radA DNA repair protein RadA, Clostridioides difficile

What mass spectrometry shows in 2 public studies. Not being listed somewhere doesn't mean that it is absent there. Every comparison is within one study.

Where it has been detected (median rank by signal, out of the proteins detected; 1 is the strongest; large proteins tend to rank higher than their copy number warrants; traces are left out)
cultured cells (Clostridioides difficile with Agathobacter rectalis): rank 670 of 1700 (1 study)
cultured cells: rank 710 of 1900 (1 study)

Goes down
co-culture with Bifidobacterium longum (separated by transwell membrane, 10 h) vs monoculture, in Clostridioides difficile ATCC 9689 cells grown in RCM medium in a transwell bottom chamber: 2x (n=4)